Sus scrofa SIK family kinase 3 (SIK3)

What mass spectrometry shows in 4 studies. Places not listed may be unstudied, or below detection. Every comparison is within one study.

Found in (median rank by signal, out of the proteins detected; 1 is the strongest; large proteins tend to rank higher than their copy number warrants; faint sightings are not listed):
caudate nucleus  no. 2700 of 5100 (1 study)
liver  no. 3000 of 5600 (1 study)
pancreatic ductal organoids  no. 5600 of 8300 (1 study)

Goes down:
6 months vs 0 months old, large-body Lijiang pigs [longissimus dorsi muscle of large-body Lijiang pigs]: 3.2x (n=3)